# TRIM4, E3 ubiquitin-protein ligase TRIM4 in Homo sapiens (entries 1 to 214 of 429)

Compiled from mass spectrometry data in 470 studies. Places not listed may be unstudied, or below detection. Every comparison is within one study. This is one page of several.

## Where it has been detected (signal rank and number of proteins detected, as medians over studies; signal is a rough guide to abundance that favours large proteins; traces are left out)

  HFF-1 cells (Homo sapiens with Monkeypox virus)	rank 60 of 3000 (1 study)
  adipose-derived stem cells	rank 79 of 3100 (1 study)
  RCC4 cells	rank 140 of 6300 (1 study)
  Ewing sarcoma cells	rank 150 of 7300 (1 study)
  LN-18 cells	rank 100 of 2300 (1 study)
  HPNE cells	rank 190 of 4900 (1 study)
  circulating osteoprogenitor cells	rank 200 of 2900 (1 study)
  HPAF-II cells	rank 280 of 4900 (1 study)
  PNT1A cells	rank 310 of 5300 (1 study)
  ALL-SIL cells	rank 260 of 3300 (1 study)
  HUVEC-CS cells	rank 400 of 5900 (1 study)
  LS180 cells	rank 570 of 11000 (1 study)
  glioblastoma tumor	rank 330 of 3100 (1 study)
  skin-derived mast cells	rank 400 of 4100 (1 study)
  Capan-2 cells	rank 450 of 4900 (1 study)
  VCaP cells	rank 650 of 7100 (1 study)
  bronchial epithelial cells	rank 590 of 5500 (1 study)
  OCI-AML3 cells	rank 580 of 5100 (2 studies, 110 to 1000)
  1321N1 cells	rank 860 of 11000 (1 study)
  bronchial epithelial cells (Homo sapiens with Severe acute respiratory syndrome-related coronavirus)	rank 630 of 5400 (1 study)
  NCH82 cells	rank 460 of 2600 (1 study)
  tumor pericytes	rank 680 of 5600 (1 study)
  bronchial epithelial cells (Homo sapiens with Severe acute respiratory syndrome coronavirus 2)	rank 670 of 5400 (1 study)
  dermal lymphatic endothelial cells	rank 650 of 4600 (1 study)
  COR-L24 cells	rank 890 of 8500 (1 study)
  PC-3 and PC-3M cells	rank 500 of 2600 (1 study)
  THP-1 macrophages	rank 690 of 4900 (5 studies, 81 to 2900)
  SK-MEL-28 cells	rank 870 of 7000 (2 studies, 760 to 980)
  ML-2 cells	rank 800 of 5800 (1 study)
  fibroblasts (Homo sapiens with Human betaherpesvirus 5)	rank 940 of 6900 (1 study)
  RPTEC/TERT1 cells	rank 720 of 4000 (1 study)
  enteroids	rank 910 of 6300 (1 study)
  THP-1 cells (Homo sapiens with Semliki Forest virus)	rank 830 of 4900 (1 study)
  SCaBER cells	rank 880 of 5400 (1 study)
  JeKo-1 cells	rank 900 of 5500 (1 study)
  HEL92.1.7 cells	rank 970 of 5800 (1 study)
  lentoid bodies	rank 1200 of 8700 (1 study)
  A549 cells (Homo sapiens with Influenza B virus)	rank 980 of 5300 (1 study)
  Mono-Mac-6 cells	rank 1100 of 6000 (1 study)
  RS4;11 cells	rank 1100 of 5800 (1 study)
  OCI-AML5 cells	rank 1100 of 5900 (1 study)
  N/TERT keratinocytes	rank 1000 of 4700 (1 study)
  ME-1 cells	rank 1100 of 5800 (1 study)
  microglia	rank 1300 of 7200 (1 study)
  SD-1 cells	rank 1100 of 5700 (1 study)
  SaOS-2 cells	rank 1300 of 7000 (1 study)
  Kasumi-1 cells	rank 1200 of 5900 (1 study)
  myoblasts	rank 910 of 3400 (1 study)
  peripheral blood AML blasts	rank 1200 of 5500 (1 study)
  exocrine pancreas parenchyma	rank 1200 of 5900 (1 study)
  EOL-1 cells	rank 1200 of 5900 (1 study)
  liver sinusoidal endothelial cells	rank 1300 of 6800 (1 study)
  MM6 cells	rank 1200 of 5900 (1 study)
  SK-N-BE(2) cells (Homo sapiens with Human alphaherpesvirus 3)	rank 1200 of 5600 (1 study)
  KG-1 cells	rank 1300 of 6000 (1 study)
  peripheral blood leukemia cells	rank 1200 of 5600 (3 studies, 740 to 1200)
  NB4 cells	rank 1300 of 6000 (1 study)
  left atrium	rank 1200 of 5300 (1 study)
  PL-21 cells	rank 1300 of 5700 (1 study)
  HFF-1 cells	rank 1200 of 5400 (3 studies, 64 to 3600)
  UT-7 cells	rank 1300 of 5900 (1 study)
  NT2-D1 cells	rank 1200 of 5000 (1 study)
  HFF-1 cells (Homo sapiens with Human betaherpesvirus 5)	rank 1300 of 5100 (1 study)
  OCI-AML2 cells	rank 1400 of 6100 (1 study)
  SU.86.86 cells	rank 1600 of 7900 (1 study)
  SUM159PT cells	rank 1400 of 5500 (3 studies, 350 to 2200)
  KG-1a cells	rank 1500 of 6000 (1 study)
  iPSC-derived macrophages	rank 1600 of 6400 (2 studies, 120 to 3100)
  intestinal epithelial cell monolayers	rank 1500 of 5500 (1 study)
  myoblasts (Homo sapiens with Zika virus)	rank 1200 of 3300 (1 study)
  prostate tumor orthograft (Homo sapiens with Mus musculus)	rank 1100 of 3000 (1 study)
  MDA-MB-468 cells	rank 1500 of 5400 (4 studies, 440 to 4300)
  SET-2 cells	rank 1600 of 5900 (1 study)
  hepatic stellate cells	rank 1700 of 6400 (1 study)
  keratinocytes	rank 1300 of 3800 (2 studies, 72 to 2600)
  SKOV3-IP1 cells	rank 1700 of 6300 (1 study)
  synovial membrane	rank 1800 of 7000 (1 study)
  ERα-CALUX cells	rank 1500 of 4700 (1 study)
  A-498 cells	rank 2000 of 7400 (1 study)
  PLB-985 cells	rank 1800 of 5900 (1 study)
  tumor-associated macrophages	rank 1600 of 4700 (2 studies, 260 to 2900)
  SIG-M5 cells	rank 1800 of 5800 (1 study)
  AML blasts	rank 1800 of 5800 (2 studies, 1500 to 2100)
  CD34+ bone marrow cells	rank 1500 of 4100 (1 study)
  kidney cortex	rank 1900 of 6200 (1 study)
  hepatocytes	rank 1600 of 4500 (3 studies, 1500 to 2100)
  mesangial cells	rank 2000 of 6800 (1 study)
  CD4+ T cells	rank 2200 of 7700 (2 studies, 360 to 4000)
  HL-60 cells	rank 1900 of 5700 (3 studies, 1300 to 3500)
  PC-3 cells	rank 1800 of 5200 (5 studies, 290 to 5400)
  MRC-5 cells	rank 1700 of 4700 (2 studies, 730 to 2700)
  blood neutrophils	rank 1700 of 4500 (2 studies, 430 to 2900)
  KM12L4a cells	rank 1900 of 5600 (1 study)
  RKO cells	rank 2200 of 6500 (2 studies, 360 to 4100)
  A549 cells (Homo sapiens with Influenza A virus)	rank 2400 of 7100 (4 studies, 2100 to 4200)
  Ramos cells	rank 2300 of 6700 (2 studies, 550 to 4100)
  medulloblastoma	rank 2500 of 7700 (2 studies, 380 to 4600)
  fibroblasts	rank 2200 of 5700 (4 studies, 470 to 4100)
  TT cells	rank 2600 of 8100 (1 study)
  pancreatic cancer cells	rank 1800 of 4000 (1 study)
  HBLAK cells	rank 1400 of 2400 (1 study)
  prostate cancer cells	rank 2700 of 8400 (2 studies, 1200 to 4200)
  HFFF2 cells (Homo sapiens with Human betaherpesvirus 5)	rank 2400 of 6800 (1 study)
  22Rv1 cells	rank 2300 of 6300 (2 studies, 360 to 4300)
  HCCLM3 cells	rank 2300 of 5800 (1 study)
  U937 cells	rank 2300 of 6100 (4 studies, 660 to 3700)
  low-grade serous ovarian carcinoma cell lines	rank 2200 of 5500 (1 study)
  HFFF2 cells	rank 2500 of 6700 (1 study)
  BT-20 cells	rank 2700 of 8100 (1 study)
  A549-ACE2 cells (Homo sapiens with Severe acute respiratory syndrome coronavirus 2)	rank 2300 of 5700 (2 studies, 680 to 3900)
  right atrium	rank 2200 of 5200 (2 studies, 1200 to 3200)
  N/TERT-1 keratinocytes	rank 2500 of 6900 (1 study)
  SK-N-BE(2) cells	rank 2500 of 6600 (2 studies, 1300 to 3700)
  SKM-1 cells	rank 2400 of 6000 (1 study)
  DAOY cells	rank 2600 of 7000 (1 study)
  SH-SY5Y cells	rank 2900 of 8400 (7 studies, 1100 to 5900)
  MM.1S cells	rank 2700 of 7000 (3 studies, 1200 to 4500)
  esophagus	rank 2000 of 3900 (2 studies, 260 to 3800)
  U251 cells	rank 2400 of 5400 (3 studies, 460 to 3600)
  KYSE-270 cells	rank 2900 of 8300 (1 study)
  proximal tubular epithelial cells	rank 2600 of 6400 (1 study)
  limbal epithelial stem cells	rank 2100 of 4100 (1 study)
  LGG275 astrocytoma cells	rank 2400 of 5300 (1 study)
  A549 cells (Homo sapiens with Human adenovirus C serotype 5)	rank 2500 of 5600 (1 study)
  dermal fibroblasts	rank 2600 of 5900 (3 studies, 400 to 3300)
  kidney tubular epithelial cells	rank 3200 of 9200 (1 study)
  liver	rank 2400 of 5000 (6 studies, 59 to 4000)
  GAMG cells	rank 2800 of 7000 (2 studies, 770 to 4900)
  valve interstitial cells	rank 3000 of 7600 (1 study)
  MDA-MB-231 cells	rank 2700 of 6200 (11 studies, middle half 860 to 4600)
  A549 cells	rank 2900 of 7300 (17 studies, middle half 2000 to 3800)
  pleura	rank 2600 of 5500 (1 study)
  iPSC-derived microglia	rank 2800 of 6700 (2 studies, 2700 to 2900)
  MRC-5 cells (Homo sapiens with Simian adenovirus Y25 with Severe acute respiratory syndrome coronavirus 2)	rank 2700 of 5900 (1 study)
  LX-2 cells	rank 3000 of 7300 (2 studies, 2800 to 3100)
  adrenal gland	rank 2400 of 4900 (2 studies, 1000 to 3900)
  OCI-Ly1 cells	rank 3100 of 7900 (1 study)
  JJN-3 cells	rank 3200 of 8400 (1 study)
  mesenchymal stem cells	rank 3000 of 7500 (1 study)
  bladder cancer cell lines	rank 2500 of 4900 (1 study)
  THP-1 macrophages (Homo sapiens with Vaccinia virus)	rank 3000 of 7200 (1 study)
  TEX cells	rank 2900 of 6800 (1 study)
  HFF cells infected with parasites (Toxoplasma gondii with Homo sapiens)	rank 2300 of 4000 (1 study)
  thoracic aorta	rank 3000 of 6800 (1 study)
  NCI-H929 cells	rank 3300 of 8500 (1 study)
  HFFF-TERT fibroblasts (Homo sapiens with human cytomegalovirus)	rank 3100 of 7300 (1 study)
  BT-549 cells	rank 3100 of 7200 (2 studies, 2300 to 3900)
  cultured cancer cells	rank 3300 of 8300 (1 study)
  monocyte-derived macrophages	rank 2800 of 5800 (5 studies, 1200 to 3000)
  MV4-11 cells	rank 3100 of 7000 (4 studies, 1300 to 4000)
  HCT116 cells	rank 3000 of 6700 (13 studies, middle half 1100 to 3600)
  craniopharyngioma	rank 2200 of 3600 (1 study)
  EBC-1 cells	rank 2600 of 5000 (2 studies, 620 to 4600)
  ARPE-19 cells	rank 3400 of 8300 (1 study)
  OPM-2 cells	rank 3400 of 8100 (1 study)
  skin tumor	rank 3000 of 6500 (1 study)
  3D bone model	rank 2200 of 3300 (1 study)
  WM239A cells	rank 3200 of 7200 (1 study)
  K562 cells	rank 3100 of 6900 (15 studies, middle half 1700 to 3600)
  skin fibroblasts	rank 2800 of 5700 (3 studies, 1200 to 3800)
  prostate cancer organoids	rank 3200 of 7100 (1 study)
  bone marrow plasma cells	rank 2700 of 4900 (2 studies, 1700 to 3600)
  synovial fibroblasts	rank 2900 of 6000 (1 study)
  urothelial cells	rank 3300 of 7500 (1 study)
  NCI-H1568 cells	rank 3200 of 7200 (1 study)
  Jurkat cells	rank 3300 of 7500 (9 studies, middle half 1500 to 4300)
  Tig120 fibroblasts	rank 2300 of 3500 (1 study)
  bile duct	rank 2600 of 4600 (1 study)
  LP-1 cells	rank 3500 of 8100 (1 study)
  bone marrow stromal stem cells	rank 2400 of 3700 (1 study)
  sperm	rank 2800 of 5000 (3 studies, 340 to 5600)
  SW480 cells	rank 3400 of 7400 (6 studies, 2700 to 3700)
  blood outgrowth endothelial cells	rank 3600 of 8300 (1 study)
  CD34+ hematopoietic stem/progenitor cells	rank 3300 of 7000 (1 study)
  bone marrow mesenchymal stromal cells	rank 3000 of 5800 (1 study)
  embryoid bodies	rank 3900 of 9500 (1 study)
  iPSC-derived astrocytes	rank 3300 of 6900 (2 studies, 2600 to 4000)
  dental pulp stem cells	rank 2600 of 4400 (1 study)
  MCF10A cells	rank 3400 of 7400 (3 studies, 1300 to 4700)
  liver endothelial cells	rank 3700 of 8400 (1 study)
  breast tumor	rank 2700 of 4600 (3 studies, 460 to 4500)
  urothelial cells (Homo sapiens with BK polyomavirus)	rank 3500 of 7500 (1 study)
  OV231 cells	rank 3400 of 7200 (1 study)
  AML cells	rank 3200 of 6000 (3 studies, 3000 to 3600)
  hepatocyte spheroids	rank 2500 of 3700 (1 study)
  MOLM-13 cells	rank 3600 of 7600 (2 studies, 1600 to 5500)
  hTERT RPE-1 cells	rank 3600 of 7800 (2 studies, 2600 to 4600)
  Caco-2 cells	rank 3000 of 5200 (1 study)
  HEK293 cells	rank 3500 of 7100 (25 studies, middle half 1400 to 4500)
  pancreatic islets	rank 3200 of 5800 (2 studies, 2700 to 3600)
  brain endothelial cells	rank 3800 of 8500 (1 study)
  HEK293T cells	rank 3300 of 6400 (17 studies, middle half 1100 to 4200)
  A2780 cells	rank 3600 of 7600 (2 studies, 3000 to 4300)
  Flp-In T-REx 293 cells	rank 3800 of 8300 (1 study)
  CD8+ CAR-T cells	rank 3400 of 6400 (1 study)
  PEO1 cells	rank 3400 of 6300 (1 study)
  lung endothelial cells	rank 3900 of 8500 (1 study)
  astrocytes	rank 3200 of 5600 (1 study)
  HFFF-TERT fibroblasts (Homo sapiens with Human betaherpesvirus 5)	rank 3500 of 7000 (2 studies, 3500 to 3600)
  endothelial colony forming cells	rank 3900 of 8300 (1 study)
  pelvis bone marrow	rank 3200 of 5500 (1 study)
  neutrophils	rank 3000 of 5000 (1 study)
  cultured adipocytes	rank 3300 of 6000 (1 study)
  kidney endothelial cells	rank 4000 of 8500 (1 study)
  SW620 cells	rank 3700 of 7300 (2 studies, 3500 to 3900)
  A549-hACE2 cells	rank 3500 of 6700 (1 study)
  monocyte-derived mature dendritic cells (Homo sapiens with Human alphaherpesvirus 1)	rank 2700 of 3900 (1 study)
  astrocytes (Homo sapiens with Human immunodeficiency virus 1 with Severe acute respiratory syndrome coronavirus 2)	rank 3200 of 5600 (1 study)
  1BR3-hTERT cells	rank 3700 of 7400 (1 study)
  aortic endothelial cells	rank 4000 of 8600 (1 study)
  HFFF-TERT fibroblasts (Homo sapiens with Vaccinia virus)	rank 3600 of 6900 (2 studies, 3200 to 4100)
  renal proximal tubular epithelial cells	rank 3800 of 7500 (1 study)
  vertebra bone marrow	rank 3200 of 5400 (1 study)
  cardiac endothelial cells	rank 4000 of 8400 (1 study)